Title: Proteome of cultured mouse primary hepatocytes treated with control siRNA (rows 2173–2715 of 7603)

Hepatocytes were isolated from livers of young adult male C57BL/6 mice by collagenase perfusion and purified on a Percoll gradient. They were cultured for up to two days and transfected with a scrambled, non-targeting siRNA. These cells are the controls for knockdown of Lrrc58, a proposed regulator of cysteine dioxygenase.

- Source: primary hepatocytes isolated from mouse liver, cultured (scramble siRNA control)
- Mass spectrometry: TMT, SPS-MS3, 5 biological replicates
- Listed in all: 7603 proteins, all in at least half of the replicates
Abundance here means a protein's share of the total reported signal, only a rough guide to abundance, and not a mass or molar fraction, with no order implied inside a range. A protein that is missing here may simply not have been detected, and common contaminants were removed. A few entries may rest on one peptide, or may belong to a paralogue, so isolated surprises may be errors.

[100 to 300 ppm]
Aamp (Angio-associated migratory protein); Abcb8 (Mitochondrial potassium channel ATP-binding subunit); Actr1a (Alpha-centractin); Ak4 (Adenylate kinase 4, mitochondrial); Alyref (THO complex subunit 4); Ampd2 (AMP deaminase 2); Anxa3 (Annexin A3); Ap1m1 (AP-1 complex subunit mu-1); Apex1 (DNA repair nuclease/redox regulator APEX1); Asrgl1 (Isoaspartyl peptidase/L-asparaginase); Ate1 (Arginyl-tRNA--protein transferase 1); Atp5mj (ATP synthase F(0) complex subunit j, mitochondrial); Aup1 (Lipid droplet-regulating VLDL assembly factor AUP1); Bcas2 (Pre-mRNA-splicing factor SPF27); Brox (BRO1 domain-containing protein BROX); C1qbp (Complement component 1 Q subcomponent-binding protein, mitochondrial); C2cd2l (Phospholipid transfer protein C2CD2L); Cbx3 (Chromobox protein homolog 3).
Cers2 (Ceramide synthase 2); Cisd2 (CDGSH iron-sulfur domain-containing protein 2); Cnbp (CCHC-type zinc finger nucleic acid binding protein); Cnot3 (CCR4-NOT transcription complex subunit 3); Coq6 (Ubiquinone biosynthesis monooxygenase COQ6, mitochondrial); Cpq (Carboxypeptidase Q); Crybb3 (Beta-crystallin B3); Cryl1 (Lambda-crystallin homolog); Csnk2a1 (Casein kinase II subunit alpha); Csnk2b (Casein kinase II subunit beta); Cstf3 (Cleavage stimulation factor subunit 3); Ctr9 (RNA polymerase-associated protein CTR9 homolog); Ctsl (Procathepsin L); Dad1 (Dolichyl-diphosphooligosaccharide--protein glycosyltransferase subunit DAD1); Dcps (m7GpppX diphosphatase); Ddx27 (Probable ATP-dependent RNA helicase DDX27); Ddx54 (ATP-dependent RNA helicase DDX54); Dek (Protein DEK).
Eif1b (Eukaryotic translation initiation factor 1b); Eif2b1 (Translation initiation factor eIF2B subunit alpha); Eif3k (Eukaryotic translation initiation factor 3 subunit K); Erh (Enhancer of rudimentary homolog); Esf1 (ESF1 homolog); Esrp2 (Epithelial splicing regulatory protein 2); Exoc1 (Exocyst complex component 1); Exoc2 (Exocyst complex component 2); Fabp2 (Fatty acid-binding protein, intestinal); Faf2 (FAS-associated factor 2); Farp2 (FERM, ARHGEF and pleckstrin domain-containing protein 2); Fbxo22 (F-box only protein 22); Fhip2a (FHF complex subunit HOOK interacting protein 2A); Fip1l1 (Pre-mRNA 3'-end-processing factor FIP1); Fkbp3 (Peptidyl-prolyl cis-trans isomerase FKBP3); Galk1 (Galactokinase); Galk2 (N-acetylgalactosamine kinase); Gemin5 (Gem-associated protein 5).
Gmppa (Mannose-1-phosphate guanylyltransferase regulatory subunit alpha); Gnaq (Guanine nucleotide-binding protein G(q) subunit alpha); Gng5 (Guanine nucleotide-binding protein G(I)/G(S)/G(O) subunit gamma-5); Gnl2 (Nucleolar GTP-binding protein 2); Gstt3 (Glutathione S-transferase theta-3); Gtpbp10 (GTP-binding protein 10); Hba (Hemoglobin subunit alpha); Heatr5b (HEAT repeat-containing protein 5B); Hmox1 (Heme oxygenase 1); Hnrnpr (Heterogeneous nuclear ribonucleoprotein R); Hook2 (Protein Hook homolog 2); Idi1 (Isopentenyl-diphosphate Delta-isomerase 1); Insr (Insulin receptor); Jak1 (Tyrosine-protein kinase); Klc4 (Kinesin light chain 4); Larp1b (La ribonucleoprotein domain family, member 1B); Ldah (Lipid droplet-associated hydrolase); Lnpep (Leucyl-cystinyl aminopeptidase).
Maged1 (Melanoma-associated antigen D1); Map2k4 (Dual specificity mitogen-activated protein kinase kinase 4); Map3k5 (Mitogen-activated protein kinase kinase kinase 5); Mapk9 (Mitogen-activated protein kinase 9); Mgll (Monoglyceride lipase); Mib1 (E3 ubiquitin-protein ligase MIB1); Mocs3 (Adenylyltransferase and sulfurtransferase MOCS3); Mrps16 (Small ribosomal subunit protein bS16m); Mtatp6 (ATP synthase F(0) complex subunit a); Myo9b (Unconventional myosin-IXb); Nae1 (NEDD8-activating enzyme E1 regulatory subunit); Nfu1 (NFU1 iron-sulfur cluster scaffold homolog, mitochondrial); Npepl1 (Probable aminopeptidase NPEPL1); Nudt21 (Cleavage and polyadenylation specificity factor subunit 5); Nudt5 (ADP-sugar pyrophosphatase); Nudt8 (Mitochondrial coenzyme A diphosphatase NUDT8); Nvl (Nuclear valosin-containing protein-like); Ogt (UDP-N-acetylglucosamine--peptide N-acetylglucosaminyltransferase 110 kDa subunit).
Otub1 (Ubiquitin thioesterase OTUB1); Otulin (Ubiquitin thioesterase otulin); Pak1ip1 (p21-activated protein kinase-interacting protein 1); Pbld2 (Phenazine biosynthesis-like domain-containing protein 2); Pcm1 (Pericentriolar material 1 protein); Pcyt1a (Choline-phosphate cytidylyltransferase A); Pdcd2 (Programmed cell death protein 2); Pdxdc1 (Pyridoxal-dependent decarboxylase domain-containing protein 1); Pelp1 (Proline-, glutamic acid- and leucine-rich protein 1); Pex11g (Peroxisomal membrane protein 11C); Pex3 (Peroxisomal biogenesis factor 3); Pfkp (ATP-dependent 6-phosphofructokinase, platelet type); Phyhd1 (Phytanoyl-CoA dioxygenase domain-containing protein 1); Poldip3 (Polymerase delta-interacting protein 3); Ppie (Peptidyl-prolyl cis-trans isomerase E); Ppip5k2 (Inositol hexakisphosphate and diphosphoinositol-pentakisphosphate kinase 2); Ppme1 (Protein phosphatase methylesterase 1); Ppp1r7 (Protein phosphatase 1 regulatory subunit 7).
Ppp4r3a (Serine/threonine-protein phosphatase 4 regulatory subunit 3A); Prkaa1 (5'-AMP-activated protein kinase catalytic subunit alpha-1); Prkaa2 (5'-AMP-activated protein kinase catalytic subunit alpha-2); Prkag1 (5'-AMP-activated protein kinase subunit gamma-1); Prkar1a (cAMP-dependent protein kinase type I-alpha regulatory subunit); Prorp (Mitochondrial ribonuclease P catalytic subunit); Prpsap2 (Phosphoribosyl pyrophosphate synthase-associated protein 2); Psap (Prosaposin); Psmd8 (26S proteasome non-ATPase regulatory subunit 8); Psme3 (Proteasome activator complex subunit 3); Pycr3 (Pyrroline-5-carboxylate reductase 3); Qrsl1 (Glutamyl-tRNA(Gln) amidotransferase subunit A, mitochondrial); Rab22a (Ras-related protein Rab-22A); Rab43 (Ras-related protein Rab-43); Rabep1 (Rab GTPase-binding effector protein 1); Rbm28 (RNA-binding protein 28); Rdh14 (Retinol dehydrogenase 14); Relch (RAB11-binding protein RELCH).
Rhog (Rho-related GTP-binding protein RhoG); Rmnd1 (Required for meiotic nuclear division protein 1 homolog); Rnf40 (E3 ubiquitin-protein ligase BRE1B); Rock2 (Rho-associated protein kinase 2); Rps27l (Small ribosomal subunit protein eS27-like); Rptor (Regulatory-associated protein of mTOR); Rusf1 (RUS family member 1); Samd9l (Sterile alpha motif domain-containing protein 9-like); Sars2 (Serine--tRNA ligase, mitochondrial); Sbf1 (Myotubularin-related protein 5); Scaf8 (SR-related and CTD-associated factor 8); Scarb1 (Scavenger receptor class B member 1); Scfd2 (Sec1 family domain-containing protein 2); Scyl1 (N-terminal kinase-like protein); Sdr42e1 (Short-chain dehydrogenase/reductase family 42E member 1); Seh1l (Nucleoporin SEH1); Serpina3m (Serine protease inhibitor A3M); Set (Protein SET).
Sf1 (Splicing factor 1); Sfn (14-3-3 protein sigma); Sirt3 (NAD-dependent protein deacetylase sirtuin-3); Sirt5 (NAD-dependent protein deacylase sirtuin-5, mitochondrial); Slc10a1 (Hepatic sodium/bile acid cotransporter); Slc25a17 (Peroxisomal membrane protein PMP34); Slc25a19 (Mitochondrial thiamine pyrophosphate carrier); Slc26a1 (Sulfate anion transporter 1); Slc2a2 (Solute carrier family 2, facilitated glucose transporter member 2); Slk (STE20-like serine/threonine-protein kinase); Sltm (SAFB-like transcription modulator); Smchd1 (Structural maintenance of chromosomes flexible hinge domain-containing protein 1); Snrpb2 (U2 small nuclear ribonucleoprotein B''); Snw1 (SNW domain-containing protein 1); Snx2 (Sorting nexin-2); Snx5 (Sorting nexin-5); Sorbs1 (Sorbin and SH3 domain-containing protein 1); Srp14 (Signal recognition particle 14 kDa protein).
Srp9 (Signal recognition particle 9 kDa protein); Stam (Signal transducing adapter molecule 1); Stat5a (Signal transducer and activator of transcription 5A); Stk38l (Serine/threonine-protein kinase 38-like); Sugt1 (Protein SGT1 homolog); Surf4 (Surfeit locus protein 4); Swap70 (Switch-associated protein 70); Syap1 (Synapse-associated protein 1); Tdrd3 (Tudor domain-containing protein 3); Tefm (Transcription elongation factor, mitochondrial); Thoc1 (THO complex subunit 1); Thoc3 (THO complex subunit 3); Thumpd3 (tRNA (guanine(6)-N(2))-methyltransferase THUMP3); Tm9sf2 (Transmembrane 9 superfamily member 2); Tomm34 (Mitochondrial import receptor subunit TOM34); Triobp (TRIO and F-actin-binding protein); Trip10 (Cdc42-interacting protein 4); Trmt1l (tRNA (guanine(27)-N(2))-dimethyltransferase).
Ttyh2 (Protein tweety homolog 2); Tubb1 (Tubulin beta-1 chain); U2af2 (Splicing factor U2AF 65 kDa subunit); Umps (Uridine 5'-monophosphate synthase); Upf2 (Regulator of nonsense transcripts 2); Usp15 (Ubiquitin carboxyl-terminal hydrolase 15); Vbp1 (Prefoldin subunit 3); Washc2 (WASH complex subunit 2); Wbp11 (WW domain-binding protein 11); Xpnpep3 (Xaa-Pro aminopeptidase 3); Xrcc6 (X-ray repair cross-complementing protein 6); Ykt6 (Synaptobrevin homolog YKT6); Ylpm1 (YLP motif-containing protein 1); Yme1l1 (ATP-dependent zinc metalloprotease YME1L1); Znf598 (E3 ubiquitin-protein ligase ZNF598).

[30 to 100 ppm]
Aaas (Aladin); Aars2 (Alanine--tRNA ligase, mitochondrial); Abca2 (ATP-binding cassette sub-family A member 2); Abhd11 (sn-1-specific diacylglycerol lipase ABHD11); Acmsd (2-amino-3-carboxymuconate-6-semialdehyde decarboxylase); Acnat1 (Acyl-coenzyme A amino acid N-acyltransferase 1); Actl6a (Actin-like protein 6A); Adck5 (Uncharacterized aarF domain-containing protein kinase 5); Adnp (Activity-dependent neuroprotector homeobox protein); Adprs (ADP-ribosylhydrolase ARH3); Adss2 (Adenylosuccinate synthetase isozyme 2); Agps (Alkyldihydroxyacetonephosphate synthase, peroxisomal); Agrn (Agrin); Ahsa2 (Activator of 90 kDa heat shock protein ATPase homolog 2); Akap13 (A-kinase anchor protein 13); Ambp (Protein AMBP); Anapc7 (Anaphase-promoting complex subunit 7); Anp32a (Acidic leucine-rich nuclear phosphoprotein 32 family member A); Ap3m1 (AP-3 complex subunit mu-1); Api5 (Apoptosis inhibitor 5); Arglu1 (Arginine and glutamate-rich protein 1); Arhgap35 (Rho GTPase-activating protein 35); Arhgef1 (Rho guanine nucleotide exchange factor 1); Arl1 (ADP-ribosylation factor-like protein 1); Arpc4 (Actin-related protein 2/3 complex subunit 4); Ascc1 (Activating signal cointegrator 1 complex subunit 1); Aspg (60 kDa lysophospholipase); Atg16l1 (Autophagy-related protein 16-1); Atp5f1e (ATP synthase F(1) complex subunit epsilon, mitochondrial); Atp5mc1 (ATP synthase F(0) complex subunit C1, mitochondrial).
Atp6v1e1 (V-type proton ATPase subunit E 1); Atp9a (Probable phospholipid-transporting ATPase IIA); Atrx (Transcriptional regulator ATRX); Azgp1 (Zinc-alpha-2-glycoprotein); Basp1 (Brain acid soluble protein 1); Bccip (BRCA2 and CDKN1A-interacting protein); Bco2 (Carotenoid-cleaving dioxygenase, mitochondrial); Bnip3 (BCL2/adenovirus E1B 19 kDa protein-interacting protein 3); Brd9 (Bromodomain-containing protein 9); Btf3 (Transcription factor BTF3); Casp3 (Caspase-3); Ccdc22 (Coiled-coil domain-containing protein 22); Ccdc90b (Coiled-coil domain-containing protein 90B, mitochondrial); Ccs (Copper chaperone for superoxide dismutase); Cdc73 (Parafibromin); Cdh2 (Cadherin-2); Cdkal1 (Threonylcarbamoyladenosine tRNA methylthiotransferase); Chd2 (Chromodomain-helicase-DNA-binding protein 2); Chmp2b (Charged multivesicular body protein 2b); Chmp4b (Charged multivesicular body protein 4b); Chordc1 (Cysteine and histidine-rich domain-containing protein 1); Chuk (Inhibitor of nuclear factor kappa-B kinase subunit alpha); Cldn4 (Claudin-4); Clpb (Mitochondrial disaggregase); Clta (Clathrin light chain); Cltb (Clathrin light chain B); Cnpy2 (Protein canopy homolog 2); Cog1 (Conserved oligomeric Golgi complex subunit 1); Cog2 (Conserved oligomeric Golgi complex subunit 2); Cog5 (Conserved oligomeric Golgi complex subunit 5).
Cog6 (Conserved oligomeric Golgi complex subunit 6); Cope (Coatomer subunit epsilon); Copg2 (Coatomer subunit gamma-2); Crip2 (Cysteine-rich protein 2); Crk (Adapter molecule crk); Crnkl1 (Crooked neck-like protein 1); Csnk1a1 (Casein kinase I isoform alpha); Cstf1 (Cleavage stimulation factor subunit 1); Ctif (CBP80/20-dependent translation initiation factor); Ctnnbl1 (Beta-catenin-like protein 1); Cwf19l1 (CWF19-like protein 1); Cyp20a1 (Cytochrome P450 20A1); Cyp2u1 (Cytochrome P450 2U1); Dars2 (Aspartate--tRNA ligase, mitochondrial); Dcaf8 (DDB1- and CUL4-associated factor 8); Ddx56 (Probable ATP-dependent RNA helicase DDX56); Dhrs11 (Dehydrogenase/reductase SDR family member 11); Dhx58 (ATP-dependent RNA helicase DHX58); Dnajc16 (DnaJ homolog subfamily C member 16); Dpm1 (Dolichol-phosphate mannosyltransferase subunit 1); Ece1 (Endothelin-converting enzyme 1); Ehd3 (EH domain-containing protein 3); Ehd4 (EH domain-containing protein 4); Eif2d (Eukaryotic translation initiation factor 2D); Eif2s3x (Eukaryotic translation initiation factor 2 subunit 3, X-linked); Eml2 (Echinoderm microtubule-associated protein-like 2); Epn1 (Epsin-1); Ergic2 (Endoplasmic reticulum-Golgi intermediate compartment protein 2); Ermp1 (Endoplasmic reticulum metallopeptidase 1); Exoc5 (Exocyst complex component 5).
Exoc7 (Exocyst complex component 7); Exosc3 (Exosome complex component RRP40); Exosc7 (Exosome complex exonuclease RRP42); Fads1 (Acyl-CoA (8-3)-desaturase); Fads2 (Acyl-CoA 6-desaturase); Fam114a2 (Protein FAM114A2); Fam98b (Protein FAM98B); Fcho2 (F-BAR domain only protein 2); Fkbp2 (Peptidyl-prolyl cis-trans isomerase FKBP2); Foxred1 (FAD-dependent oxidoreductase domain-containing protein 1); Gas2 (Growth arrest-specific protein 2); Gch1 (GTP cyclohydrolase 1); Gda (Guanine deaminase); Gfer (FAD-linked sulfhydryl oxidase ALR); Ghdc (GH3 domain-containing protein); Ghitm (Growth hormone-inducible transmembrane protein); Gls (Glutaminase kidney isoform, mitochondrial); Glyr1 (Putative oxidoreductase GLYR1); Gnai2 (Guanine nucleotide-binding protein G(i) subunit alpha-2); Gnl1 (Guanine nucleotide-binding protein-like 1); Gnpnat1 (Glucosamine 6-phosphate N-acetyltransferase); Golim4 (Golgi integral membrane protein 4); Gopc (Golgi-associated PDZ and coiled-coil motif-containing protein); Gosr2 (Golgi SNAP receptor complex member 2); Gpaa1 (GPI-anchor transamidase component GPAA1); Gpd1l (Glycerol-3-phosphate dehydrogenase 1-like protein); Gps1 (COP9 signalosome complex subunit 1); Gstm4 (Glutathione S-transferase Mu 4); H1-2 (Histone H1.2); Habp2 (Factor VII-activating protease).
Habp4 (Intracellular hyaluronan-binding protein 4); Hdgfl2 (Hepatoma-derived growth factor-related protein 2); Herc4 (Probable E3 ubiquitin-protein ligase HERC4); Hm13 (Signal peptide peptidase); Hmbs (Porphobilinogen deaminase); Hnrnpa1 (Heterogeneous nuclear ribonucleoprotein A1); Hspa13 (Heat shock 70 kDa protein 13); Hspb8 (Heat shock protein beta-8); Ibtk (Inhibitor of Bruton tyrosine kinase); Ik (Protein Red); Ilf2 (Interleukin enhancer-binding factor 2); Ilvbl (2-hydroxyacyl-CoA lyase 2); Ireb2 (Iron-responsive element-binding protein 2); Ist1 (IST1 homolog); Itih4 (Inter alpha-trypsin inhibitor, heavy chain 4); Itprid2 (Protein ITPRID2); Kpna3 (Importin subunit alpha-4); L3hypdh (Trans-L-3-hydroxyproline dehydratase); Lbr (Delta(14)-sterol reductase LBR); Lims1 (LIM and senescent cell antigen-like-containing domain protein 1); Lims2 (LIM and senescent cell antigen-like-containing domain protein 2); Lipt1 (Lipoyl amidotransferase LIPT1, mitochondrial); Lnpk (Endoplasmic reticulum junction formation protein lunapark); Lrrfip2 (Leucine-rich repeat flightless-interacting protein 2); Macrod1 (ADP-ribose glycohydrolase MACROD1); Magt1 (Dolichyl-diphosphooligosaccharide--protein glycosyltransferase subunit MAGT1); Man2c1 (Alpha-mannosidase 2C1); Map2k3 (Dual specificity mitogen-activated protein kinase kinase 3); Mapre1 (Microtubule-associated protein RP/EB family member 1); Marchf5 (E3 ubiquitin-protein ligase MARCHF5).
Mcee (Methylmalonyl-CoA epimerase, mitochondrial); Mcmbp (Mini-chromosome maintenance complex-binding protein); Memo1 (Protein MEMO1); Mphosph10 (U3 small nucleolar ribonucleoprotein protein MPP10); Mpv17 (Mitochondrial inner membrane protein Mpv17); Mrpl20 (Large ribosomal subunit protein bL20m); Mrpl30 (Large ribosomal subunit protein uL30m); Mrpl38 (Large ribosomal subunit protein mL38); Mrpl47 (Large ribosomal subunit protein uL29m); Mrps10 (Small ribosomal subunit protein uS10m); Mta1 (Metastasis-associated protein MTA1); Mtm1 (Myotubularin); Mtpn (Myotrophin); Myef2 (Myelin expression factor 2); Myl6 (Myosin light polypeptide 6); Myo19 (Unconventional myosin-XIX); Myo5b (Unconventional myosin-Vb); Naa16 (N-alpha-acetyltransferase 16, NatA auxiliary subunit); Naa50 (N-alpha-acetyltransferase 50); Nap1l1 (Nucleosome assembly protein 1-like 1); Ndrg1 (Protein NDRG1); Ndst1 (Bifunctional heparan sulfate N-deacetylase/N-sulfotransferase 1); Nek7 (Serine/threonine-protein kinase Nek7); Nfxl1 (Nuclear transcription factor, X-box-binding-like 1); Nhsl3 (NHS-like protein 3); Nip7 (60S ribosome subunit biogenesis protein NIP7 homolog); Nmral1 (NmrA-like family domain-containing protein 1); Noc2l (Nucleolar complex protein 2 homolog); Noc3l (Nucleolar complex protein 3 homolog); Nol6 (Nucleolar protein 6).
Nol9 (Polynucleotide 5'-hydroxyl-kinase NOL9); Nostrin (Nostrin); Npc1 (NPC intracellular cholesterol transporter 1); Nubp1 (Cytosolic Fe-S cluster assembly factor NUBP1); Nufip2 (FMR1-interacting protein NUFIP2); Nup54 (Nuclear pore complex protein Nup54); Nup88 (Nuclear pore complex protein Nup88); Osbpl11 (Oxysterol-binding protein-related protein 11); Osbpl1a (Oxysterol-binding protein-related protein 1); P4ha2 (Prolyl 4-hydroxylase subunit alpha-2); Pam16 (Mitochondrial import inner membrane translocase subunit TIM16); Pard3 (Par-3 (Partitioning defective 3) homolog (C. elegans)); Pcbd1 (Pterin-4-alpha-carbinolamine dehydratase); Pcmtd1 (Protein-L-isoaspartate O-methyltransferase domain-containing protein 1); Pfdn2 (Prefoldin subunit 2); Pgap1 (GPI inositol-deacylase); Phka2 (Phosphorylase b kinase regulatory subunit alpha, liver isoform); Phpt1 (14 kDa phosphohistidine phosphatase); Pik3ap1 (Phosphoinositide 3-kinase adapter protein 1); Pik3c3 (Phosphatidylinositol 3-kinase catalytic subunit type 3); Pik3r1 (Phosphatidylinositol 3-kinase regulatory subunit alpha); Pla2g15 (Lysosomal phospholipase A and acyltransferase); Plekhg3 (Pleckstrin homology domain-containing family G member 3); Ppcs (Phosphopantothenate--cysteine ligase); Ppil3 (Peptidyl-prolyl cis-trans isomerase-like 3); Ppm1b (Protein phosphatase 1B); Ppm1f (Protein phosphatase 1F); Ppp1cc (Serine/threonine-protein phosphatase PP1-gamma catalytic subunit); Ppp1r10 (Serine/threonine-protein phosphatase 1 regulatory subunit 10); Ppp2r1b (Serine/threonine-protein phosphatase 2A 65 kDa regulatory subunit A beta isoform).
Ppp4r2 (Serine/threonine-protein phosphatase 4 regulatory subunit 2); Ppp4r3b (Serine/threonine-protein phosphatase 4 regulatory subunit 3B); Ppp6c (Serine/threonine-protein phosphatase 6 catalytic subunit); Prkca (Protein kinase C); Psd3 (PH and SEC7 domain-containing protein 3); Psip1 (PC4 and SFRS1-interacting protein); Psmb3 (Proteasome subunit beta type-3); Ptk2 (Focal adhesion kinase 1); Ptms (Parathymosin); Ptp4a1 (Protein tyrosine phosphatase type IVA 1); Ptpmt1 (Phosphatidylglycerophosphatase and protein-tyrosine phosphatase 1); Ptpn1 (Tyrosine-protein phosphatase non-receptor type 1); Ptpn12 (Tyrosine-protein phosphatase non-receptor type 12); Ptpn6 (Tyrosine-protein phosphatase non-receptor type 6); Ptprj (Receptor-type tyrosine-protein phosphatase eta); Pum1 (Pumilio homolog 1); QNG1 (Queuosine 5'-phosphate N-glycosylase/hydrolase); Rab17 (Ras-related protein Rab-17); Rab32 (Ras-related protein Rab-32); Rab4a (Ras-related protein Rab-4A); Rabgap1 (Rab GTPase-activating protein 1); Rac1 (Ras-related C3 botulinum toxin substrate 1); Ranbp1 (Ran-specific GTPase-activating protein); Ranbp3 (Ran-binding protein 3); Rbks (Ribokinase); Rbm19 (Probable RNA-binding protein 19); Rbm26 (RNA-binding protein 26); Rbm27 (RNA-binding protein 27); Rbp4 (Retinol-binding protein 4); Reep5 (Receptor expression-enhancing protein).
Rfk (Riboflavin kinase); Rheb (GTP-binding protein Rheb); Ripk1 (Receptor-interacting serine/threonine-protein kinase 1); Rpa1 (Replication protein A 70 kDa DNA-binding subunit); Rpl35 (Large ribosomal subunit protein uL29); Rps15 (Small ribosomal subunit protein uS19); Scamp1 (Secretory carrier-associated membrane protein 1); Scd1 (Acyl-CoA desaturase 1); Scyl2 (SCY1-like protein 2); Sdf2 (Stromal cell-derived factor 2); Sdf4 (45 kDa calcium-binding protein); Sec61b (Protein transport protein Sec61 subunit beta); Sepsecs (O-phosphoseryl-tRNA(Sec) selenium transferase); Septin10 (Septin-10); Serpina1e (Alpha-1-antitrypsin 1-5); Sgta (Small glutamine-rich tetratricopeptide repeat-containing protein alpha); Sh3gl1 (Endophilin-A2); Skic2 (Superkiller complex protein 2); Slc25a16 (Solute carrier family 25 member 16); Slc25a24 (Mitochondrial adenyl nucleotide antiporter SLC25A24); Slc25a46 (Mitochondrial outer membrane protein SLC25A46); Slc35a3 (UDP-N-acetylglucosamine transporter); Slc35b2 (Adenosine 3'-phospho 5'-phosphosulfate transporter 1); Slc38a10 (Solute carrier family 38 member 10); Slc38a3 (Sodium-coupled neutral amino acid transporter 3); Slc67a1 (Solute carrier family 22 member 18); Slc7a2 (Cationic amino acid transporter 2); Slco2b1 (Solute carrier organic anion transporter family member 2B1); Smap1 (Stromal membrane-associated protein 1); Snrpb (Small nuclear ribonucleoprotein-associated protein B).
Snx3 (Sorting nexin-3); Snx9 (Sorting nexin-9); Soat2 (Sterol O-acyltransferase 2); Srm (Spermidine synthase); Srpk1 (SRSF protein kinase 1); Stau1 (Double-stranded RNA-binding protein Staufen homolog 1); Steap3 (Metalloreductase STEAP3); Stk3 (Serine/threonine-protein kinase 3); Stk38 (Serine/threonine-protein kinase 38); Sts (Steryl-sulfatase); Stx4 (Syntaxin-4); Stx5 (Syntaxin-5); Stx8 (Syntaxin-8); Stxbp2 (Syntaxin-binding protein 2); Sumo3 (Small ubiquitin-related modifier 3); Supt6h (Transcription elongation factor SPT6); Surf6 (Surfeit locus protein 6); Tap2 (Antigen peptide transporter 2); Tapt1 (Transmembrane anterior posterior transformation protein 1); Tars2 (Threonine--tRNA ligase, mitochondrial); Tbc1d8b (TBC1 domain family member 8B); Tbca (Tubulin-specific chaperone A); Tdo2 (Tryptophan 2,3-dioxygenase); Tfip11 (Tuftelin-interacting protein 11); Tfr2 (Transferrin receptor protein 2); Thop1 (Thimet oligopeptidase); Tial1 (Nucleolysin TIAR); Tiprl (TIP41-like protein); Tjp3 (Tight junction protein 3); Tm7sf2 (Delta(14)-sterol reductase TM7SF2).
Tm9sf3 (Transmembrane 9 superfamily member 3); Tm9sf4 (Transmembrane 9 superfamily member 4); Tmem11 (Transmembrane protein 11, mitochondrial); Tmem135 (Transmembrane protein 135); Tmem19 (Transmembrane protein 19); Tmlhe (Trimethyllysine dioxygenase, mitochondrial); Tmx1 (Thioredoxin-related transmembrane protein 1); Tnpo3 (Transportin-3); Trappc2l (Trafficking protein particle complex subunit 2-like protein); Trip4 (Activating signal cointegrator 1); Trmt5 (tRNA (guanine(37)-N(1))-methyltransferase); Trmt6 (tRNA (adenine(58)-N(1))-methyltransferase non-catalytic subunit TRM6); Tsnax (Translin-associated protein X); Tsr1 (Pre-rRNA-processing protein TSR1 homolog); Ttc1 (Tetratricopeptide repeat protein 1); Ttc36 (Tetratricopeptide repeat protein 36); Tubb2a (Tubulin beta-2A chain); Tut7 (Terminal uridylyltransferase 7); Txnrd3 (Thioredoxin reductase 3); Tymp (Thymidine phosphorylase); Uba3 (NEDD8-activating enzyme E1 catalytic subunit); Ubap2 (Ubiquitin-associated protein 2); Ube2g1 (Ubiquitin-conjugating enzyme E2 G1); Ube2m (NEDD8-conjugating enzyme Ubc12); Ube2o ((E3-independent) E2 ubiquitin-conjugating enzyme UBE2O); Ubqln2 (Ubiquilin-2); Ubr2 (E3 ubiquitin-protein ligase UBR2); Ubxn1 (UBX domain-containing protein 1); Uchl3 (Ubiquitin carboxyl-terminal hydrolase isozyme L3); Ufc1 (Ubiquitin-fold modifier-conjugating enzyme 1).
Ufm1 (Ubiquitin-fold modifier 1); Urb1 (Nucleolar pre-ribosomal-associated protein 1); Utp14a (U3 small nucleolar RNA-associated protein 14 homolog A); Utp15 (U3 small nucleolar RNA-associated protein 15 homolog); Utp4 (U3 small nucleolar RNA-associated protein 4 homolog); Vps25 (Vacuolar protein-sorting-associated protein 25); Vps26a (Vacuolar protein sorting-associated protein 26A); Vps45 (Vacuolar protein sorting-associated protein 45); Washc4 (WASH complex subunit 4); Wdr18 (WD repeat-containing protein 18); Wdr36 (WD repeat domain 36); Wdr75 (WD repeat-containing protein 75); Wdr82 (WD repeat-containing protein 82); Xab2 (Pre-mRNA-splicing factor SYF1); Zc3h14 (Zinc finger CCCH domain-containing protein 14); Zc3h7a (Zinc finger CCCH type-containing 7 A); Zfyve1 (Zinc finger FYVE domain-containing protein 1); Znf326 (DBIRD complex subunit ZNF326).